**Uncharacterized protein (camk1b), Danio rerio**

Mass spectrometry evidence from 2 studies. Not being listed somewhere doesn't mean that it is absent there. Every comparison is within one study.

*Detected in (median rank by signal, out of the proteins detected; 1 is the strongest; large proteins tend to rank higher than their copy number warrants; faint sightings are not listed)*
* ventricle; no. 1600 of 5000 (1 study)
* atrium; no. 1800 of 5300 (1 study)
* larva; no. 3000 of 6000 (1 study)